Sus scrofa LIM domain-binding protein 3 (XP_005657482.2)

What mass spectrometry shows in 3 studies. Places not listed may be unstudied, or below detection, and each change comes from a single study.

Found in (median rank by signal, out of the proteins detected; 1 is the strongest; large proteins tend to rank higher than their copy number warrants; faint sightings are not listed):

* skeletal muscle | no. 34 of 1800 (2 studies)
* heart | no. 38 of 1300 (2 studies, 32 to 45)
* skeletal muscle (upper arm) | no. 44 of 1600 (1 study)
* skeletal muscle (thigh) | no. 47 of 1700 (1 study)
* triceps brachii muscle | no. 39 of 950 (1 study)
* biceps femoris muscle | no. 39 of 910 (1 study)

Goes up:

* differentiated vs proliferating, DMD, in satellite cells isolated from skeletal muscle of 3-day-old pigs and expanded in culture: quantified only in DMD differentiated (n=4)